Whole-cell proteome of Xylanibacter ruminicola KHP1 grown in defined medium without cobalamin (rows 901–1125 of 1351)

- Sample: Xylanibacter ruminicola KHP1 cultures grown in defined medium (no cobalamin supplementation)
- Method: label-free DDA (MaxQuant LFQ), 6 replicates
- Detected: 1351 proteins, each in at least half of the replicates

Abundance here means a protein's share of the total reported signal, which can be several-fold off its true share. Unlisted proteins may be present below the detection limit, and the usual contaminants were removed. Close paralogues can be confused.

- ribonuclease R (QVJ82130.1) | 110 ppm
- TonB-dependent receptor (QVJ80836.1) | 110 ppm
- 4-alpha-glucanotransferase (QVJ82132.1) | 110 ppm
- nucleoside phosphorylase (QVJ81367.1) | 110 ppm
- alpha-L-fucosidase (QVJ80987.1) | 110 ppm
- RNA methyltransferase (QVJ81268.1) | 110 ppm
- acyltransferase (QVJ82218.1) | 110 ppm
- cobyric acid synthase (QVJ81057.1) | 110 ppm
- 2-C-methyl-D-erythritol 4-phosphate cytidylyltransferase (QVJ79733.1) | 110 ppm
- bifunctional phosphopantothenoylcysteine decarboxylase/phosphopantothenate--cysteine ligase CoaBC (QVJ79810.1) | 110 ppm
- protein kinase (QVJ81452.1) | 110 ppm
- ribulose-phosphate 3-epimerase (QVJ82210.1) | 110 ppm
- threonine/serine exporter family protein (QVJ80871.1) | 110 ppm
- DUF3298 domain-containing protein (QVJ80491.1) | 110 ppm
- YihA family ribosome biogenesis GTP-binding protein (QVJ81189.1) | 110 ppm
- 1-acyl-sn-glycerol-3-phosphate acyltransferase (QVJ80532.1) | 110 ppm
- phosphoribosylglycinamide formyltransferase (QVJ80166.1) | 110 ppm
- glycoside hydrolase family 97 catalytic domain-containing protein (QVJ82217.1) | 110 ppm
- carbon starvation protein A (QVJ81323.1) | 110 ppm
- LPS export ABC transporter periplasmic protein LptC (QVJ81159.1) | 110 ppm
- SpoIIE family protein phosphatase (QVJ81459.1) | 110 ppm
- glycerol acyltransferase (QVJ79917.1) | 110 ppm
- RluA family pseudouridine synthase (QVJ80001.1) | 110 ppm
- LptE family protein (QVJ80570.1) | 100 ppm
- family 78 glycoside hydrolase catalytic domain (QVJ80989.1) | 100 ppm
- Trk system potassium transporter TrkA (QVJ82026.1) | 100 ppm
- AAA family ATPase (QVJ81289.1) | 100 ppm
- DEAD/DEAH box helicase (QVJ81143.1) | 100 ppm
- ATP-binding protein (QVJ80724.1) | 100 ppm
- YbbR-like domain-containing protein (QVJ81747.1) | 100 ppm
- helix-turn-helix domain-containing protein (QVJ79817.1) | 100 ppm
- hypothetical protein J4031_02635 (QVJ81304.1) | 100 ppm
- quinolinate synthase NadA (QVJ79740.1) | 100 ppm
- hypothetical protein J4031_07855 (QVJ79644.1) | 100 ppm
- nucleoside triphosphate pyrophosphohydrolase (QVJ80703.1) | 100 ppm
- N-acetylmuramoyl-L-alanine amidase (QVJ82330.1) | 100 ppm
- arginine repressor (QVJ80032.1) | 100 ppm
- tRNA (adenosine(37)-N6)-threonylcarbamoyltransferase complex dimerization subunit type 1 TsaB (QVJ81996.1) | 100 ppm
- ROK family protein (QVJ80460.1) | 100 ppm
- PDZ domain-containing protein (QVJ79790.1) | 100 ppm
- tRNA dihydrouridine synthase DusB (QVJ82269.1) | 100 ppm
- VWA domain-containing protein (QVJ81303.1) | 100 ppm
- peptide chain release factor 2 (QVJ79776.1) | 100 ppm
- S-adenosylmethionine:tRNA ribosyltransferase-isomerase (QVJ81299.1) | 100 ppm
- hypothetical protein J4031_02035 (QVJ81197.1) | 100 ppm
- hypothetical protein J4031_13105 (QVJ80604.1) | 100 ppm
- histidine-type phosphatase (QVJ82052.1) | 100 ppm
- alpha/beta hydrolase (QVJ79636.1) | 100 ppm
- hypothetical protein J4031_05290 (QVJ82213.1) | 100 ppm
- 3-dehydroquinate synthase (QVJ80467.1) | 99 ppm
- ATP-dependent chaperone ClpB (QVJ81856.1) | 99 ppm
- phage holin family protein (QVJ81469.1) | 99 ppm
- transporter substrate-binding domain-containing protein (QVJ82131.1) | 98 ppm
- diadenylate cyclase CdaA (QVJ79978.1) | 98 ppm
- dNTP triphosphohydrolase (QVJ82232.1) | 98 ppm
- riboflavin synthase (QVJ80746.1) | 98 ppm
- hypothetical protein J4031_01075 (QVJ81024.1) | 98 ppm
- 5-dehydro-4-deoxy-D-glucuronate isomerase (QVJ82329.1) | 98 ppm
- UDP-N-acetyl glucosamine 2-epimerase (QVJ80747.1) | 97 ppm
- glycosyl hydrolase 115 family protein (QVJ80642.1) | 97 ppm
- glycoside hydrolase family 3 C-terminal domain-containing protein (QVJ79928.1) | 97 ppm
- DUF177 domain-containing protein (QVJ81994.1) | 97 ppm
- TonB-dependent receptor (QVJ82033.1) | 97 ppm
- TlpA family protein disulfide reductase (QVJ82159.1) | 96 ppm
- LptF/LptG family permease (QVJ81142.1) | 96 ppm
- TolC family protein (QVJ80244.1) | 96 ppm
- excinuclease ABC subunit UvrA (QVJ80664.1) | 96 ppm
- helix-turn-helix transcriptional regulator (QVJ81777.1) | 95 ppm
- glycosyltransferase family 2 protein (QVJ80726.1) | 95 ppm
- substrate-binding domain-containing protein (QVJ80254.1) | 95 ppm
- hypothetical protein J4031_01310 (QVJ81068.1) | 95 ppm
- M13 family metallopeptidase (QVJ79700.1) | 95 ppm
- 3-isopropylmalate dehydratase large subunit (QVJ81331.1) | 94 ppm
- sodium:solute symporter (QVJ80839.1) | 94 ppm
- response regulator (QVJ80552.1) | 94 ppm
- methionine synthase (QVJ81263.1) | 94 ppm
- dihydropteroate synthase (QVJ79977.1) | 94 ppm
- glycosyltransferase family 9 protein (QVJ79708.1) | 94 ppm
- 16S rRNA (adenine(1518)-N(6)/adenine(1519)-N(6))-dimethyltransferase RsmA (QVJ80578.1) | 94 ppm
- carboxynorspermidine decarboxylase (QVJ81179.1) | 93 ppm
- glycine cleavage system aminomethyltransferase GcvT (QVJ80161.1) | 93 ppm
- polysaccharide deacetylase family protein (QVJ82020.1) | 92 ppm
- glycoside hydrolase family 3 C-terminal domain-containing protein (QVJ80985.1) | 92 ppm
- hypothetical protein J4031_06255 (QVJ81957.1) | 91 ppm
- response regulator transcription factor (QVJ81167.1) | 91 ppm
- pyridoxal 5-phosphate synthase glutaminase subunit PdxT (QVJ82118.1) | 91 ppm
- 50S ribosomal protein L11 methyltransferase (QVJ81095.1) | 91 ppm
- alpha/beta hydrolase (QVJ80874.1) | 91 ppm
- transglycosylase domain-containing protein (QVJ81422.1) | 91 ppm
- RidA family protein (QVJ82070.1) | 91 ppm
- 4-(cytidine 5-diphospho)-2-C-methyl-D-erythritol kinase (QVJ81144.1) | 91 ppm
- energy-dependent translational throttle protein EttA (QVJ81370.1) | 91 ppm
- DUF2779 domain-containing protein (QVJ81292.1) | 90 ppm
- translocation/assembly module TamB domain-containing protein (QVJ80850.1) | 90 ppm
- LTA synthase family protein (QVJ82011.1) | 90 ppm
- sensor histidine kinase (QVJ79850.1) | 89 ppm
- AAA family ATPase (QVJ80448.1) | 89 ppm
- glutamate-5-semialdehyde dehydrogenase (QVJ80021.1) | 89 ppm
- cytidylate kinase-like family protein (QVJ81803.1) | 89 ppm
- tetraacyldisaccharide 4-kinase (QVJ81688.1) | 89 ppm
- acyl-[acyl-carrier-protein] thioesterase (QVJ81062.1) | 89 ppm
- thioredoxin-disulfide reductase (QVJ80767.1) | 89 ppm
- DUF2461 domain-containing protein (QVJ81913.1) | 89 ppm
- oligosaccharide flippase family protein (QVJ79623.1) | 88 ppm
- gliding motility protein GldN (QVJ80052.1) | 88 ppm
- hypothetical protein J4031_14225 (QVJ80810.1) | 88 ppm
- type IX secretion system outer membrane channel protein PorV (QVJ82247.1) | 88 ppm
- putative DNA binding domain-containing protein (QVJ79664.1) | 88 ppm
- tetratricopeptide repeat protein (QVJ80512.1) | 88 ppm
- 3-deoxy-D-manno-octulosonate 8-phosphate phosphatase (QVJ80918.1) | 88 ppm
- type III pantothenate kinase (QVJ79809.1) | 88 ppm
- ABC transporter ATP-binding protein (QVJ80361.1) | 87 ppm
- hypothetical protein J4031_02565 (QVJ81293.1) | 87 ppm
- bifunctional demethylmenaquinone methyltransferase/2-methoxy-6-polyprenyl-1,4-benzoquinol methylase UbiE (QVJ81339.1) | 87 ppm
- peptide-methionine (S)-S-oxide reductase MsrA (QVJ81583.1) | 87 ppm
- threonylcarbamoyl-AMP synthase (QVJ81757.1) | 87 ppm
- SsrA-binding protein SmpB (QVJ81264.1) | 87 ppm
- acyl-CoA thioesterase (QVJ82273.1) | 87 ppm
- TonB-dependent receptor (QVJ81055.1) | 87 ppm
- methionyl-tRNA formyltransferase (QVJ81759.1) | 87 ppm
- peptidylprolyl isomerase (QVJ81555.1) | 87 ppm
- class I mannose-6-phosphate isomerase (QVJ79888.1) | 87 ppm
- sodium ion-translocating decarboxylase subunit beta (QVJ80499.1) | 87 ppm
- hypothetical protein J4031_05945 (QVJ81906.1) | 86 ppm
- DNA mismatch repair protein MutS (QVJ79764.1) | 86 ppm
- altronate dehydratase (QVJ81172.1) | 86 ppm
- UDP-N-acetylmuramate dehydrogenase (QVJ81472.1) | 86 ppm
- tetratricopeptide repeat protein (QVJ81464.1) | 85 ppm
- 9-O-acetylesterase (QVJ79637.1) | 85 ppm
- LptF/LptG family permease (QVJ80261.1) | 85 ppm
- Coenzyme F420 hydrogenase/dehydrogenase, beta subunit C-terminal domain (QVJ80396.1) | 85 ppm
- hypothetical protein J4031_02835 (QVJ81344.1) | 85 ppm
- fumarylacetoacetate hydrolase family protein (QVJ79585.1) | 84 ppm
- DUF4842 domain-containing protein (QVJ80715.1) | 84 ppm
- DNA replication and repair protein RecF (QVJ81781.1) | 84 ppm
- HAMP domain-containing histidine kinase (QVJ80019.1) | 84 ppm
- phosphate butyryltransferase (QVJ79895.1) | 83 ppm
- carboxypeptidase-like regulatory domain-containing protein (QVJ81198.1) | 83 ppm
- ROK family protein (QVJ79887.1) | 83 ppm
- hypothetical protein J4031_08690 (QVJ79794.1) | 83 ppm
- glycosyltransferase (QVJ81874.1) | 82 ppm
- polysaccharide biosynthesis/export family protein (QVJ82326.1) | 82 ppm
- replication-associated recombination protein A (QVJ81131.1) | 82 ppm
- DJ-1/PfpI family protein (QVJ80232.1) | 81 ppm
- ABC transporter permease (QVJ79945.1) | 81 ppm
- tRNA uridine-5-carboxymethylaminomethyl(34) synthesis enzyme MnmG (QVJ79789.1) | 81 ppm
- LPS-assembly protein LptD (QVJ81736.1) | 81 ppm
- NUDIX hydrolase (QVJ81601.1) | 81 ppm
- permease (QVJ81025.1) | 81 ppm
- putative porin (QVJ80757.1) | 80 ppm
- deoxynucleoside kinase (QVJ82061.1) | 80 ppm
- prolipoprotein diacylglyceryl transferase (QVJ79765.1) | 80 ppm
- 23S rRNA (adenine(2503)-C(2))-methyltransferase RlmN (QVJ80567.1) | 80 ppm
- RNA polymerase sigma factor RpoD/SigA (QVJ81102.1) | 79 ppm
- hypothetical protein J4031_10065 (QVJ80040.1) | 79 ppm
- glycosyltransferase family 2 protein (QVJ81429.1) | 79 ppm
- DNA gyrase/topoisomerase IV subunit A (QVJ81982.1) | 78 ppm
- SDR family NAD(P)-dependent oxidoreductase (QVJ81500.1) | 78 ppm
- serine/threonine-protein phosphatase (QVJ79574.1) | 78 ppm
- aminopeptidase P family protein (QVJ82285.1) | 78 ppm
- TonB-dependent receptor (QVJ79970.1) | 77 ppm
- Ig-like domain-containing protein (QVJ81155.1) | 77 ppm
- hypothetical protein J4031_12255 (QVJ80447.1) | 77 ppm
- bifunctional hydroxymethylpyrimidine kinase/phosphomethylpyrimidine kinase (QVJ82120.1) | 77 ppm
- hypothetical protein J4031_09440 (QVJ79932.1) | 77 ppm
- LicD family protein (QVJ79731.1) | 77 ppm
- ABC-F family ATP-binding cassette domain-containing protein (QVJ81188.1) | 76 ppm
- Holliday junction resolvase RuvX (QVJ81466.1) | 76 ppm
- DUF1573 domain-containing protein (QVJ80677.1) | 76 ppm
- fructose-1,6-bisphosphatase (QVJ81572.1) | 76 ppm
- 2-isopropylmalate synthase (QVJ81329.1) | 76 ppm
- STAS domain-containing protein (QVJ81460.1) | 76 ppm
- porin (QVJ80838.1) | 76 ppm
- DEAD/DEAH box helicase family protein (QVJ81239.1) | 75 ppm
- 4Fe-4S binding protein (QVJ80562.1) | 75 ppm
- polysaccharide pyruvyl transferase family protein (QVJ80362.1) | 75 ppm
- tRNA (guanosine(46)-N7)-methyltransferase TrmB (QVJ81809.1) | 75 ppm
- GNAT family N-acetyltransferase (QVJ81887.1) | 75 ppm
- glycoside hydrolase family 97 catalytic domain-containing protein (QVJ79926.1) | 75 ppm
- transcription elongation factor GreA (QVJ81561.1) | 74 ppm
- NAD-dependent DNA ligase LigA (QVJ81487.1) | 74 ppm
- cation:proton antiporter (QVJ81735.1) | 74 ppm
- SIMPL domain-containing protein (QVJ81556.1) | 74 ppm
- AAA family ATPase (QVJ80482.1) | 74 ppm
- hypothetical protein J4031_01815 (QVJ81161.1) | 73 ppm
- PorT family protein (QVJ80667.1) | 73 ppm
- cellulase family glycosylhydrolase (QVJ80307.1) | 72 ppm
- DUF2795 domain-containing protein (QVJ80036.1) | 72 ppm
- glycine cleavage system protein GcvH (QVJ80162.1) | 72 ppm
- 3-5 exonuclease domain-containing protein 2 (QVJ81194.1) | 72 ppm
- hypothetical protein J4031_00285 (QVJ80872.1) | 72 ppm
- HDIG domain-containing protein (QVJ80056.1) | 72 ppm
- MFS transporter (QVJ80818.1) | 71 ppm
- ATP-binding cassette domain-containing protein (QVJ80236.1) | 71 ppm
- glycosyltransferase family 2 protein (QVJ80731.1) | 71 ppm
- DUF4105 domain-containing protein (QVJ82174.1) | 71 ppm
- peptidase T (QVJ81734.1) | 71 ppm
- FAD-binding protein (QVJ81119.1) | 71 ppm
- DUF4975 domain-containing protein (QVJ79967.1) | 71 ppm
- glycosyltransferase family 2 protein (QVJ82019.1) | 70 ppm
- shikimate kinase (QVJ79640.1) | 70 ppm
- 2-iminoacetate synthase ThiH (QVJ81617.1) | 70 ppm
- QVJ80519.1 | 69 ppm
- tetratricopeptide repeat protein (QVJ82231.1) | 69 ppm
- DedA family protein (QVJ80741.1) | 69 ppm
- HIT family protein (QVJ81089.1) | 68 ppm
- ribose 5-phosphate isomerase B (QVJ81629.1) | 68 ppm
- aldo/keto reductase (QVJ79767.1) | 68 ppm
- homoserine O-succinyltransferase (QVJ81448.1) | 68 ppm
- glycosyltransferase family 4 protein (QVJ79588.1) | 68 ppm
- DNA repair protein RecN (QVJ81135.1) | 68 ppm
- GNAT family N-acetyltransferase (QVJ80031.1) | 67 ppm
- LysR family transcriptional regulator (QVJ80873.1) | 67 ppm
- glycoside hydrolase family 3 C-terminal domain-containing protein (QVJ82101.1) | 67 ppm
- mechanosensitive ion channel (QVJ80518.1) | 67 ppm
- bifunctional riboflavin kinase/FAD synthetase (QVJ79648.1) | 67 ppm
- glycosyltransferase (QVJ81571.1) | 67 ppm
- glycoside hydrolase family 97 protein (QVJ82067.1) | 66 ppm
- substrate-binding domain-containing protein (QVJ79966.1) | 66 ppm
- HAMP domain-containing histidine kinase (QVJ79921.1) | 66 ppm
- TonB-dependent receptor (QVJ80007.1) | 66 ppm
- hypothetical protein J4031_11265 (QVJ80263.1) | 65 ppm
- rRNA maturation RNase YbeY (QVJ79795.1) | 65 ppm
- 2-C-methyl-D-erythritol 4-phosphate cytidylyltransferase (QVJ80231.1) | 65 ppm
- transporter substrate-binding domain-containing protein (QVJ80921.1) | 65 ppm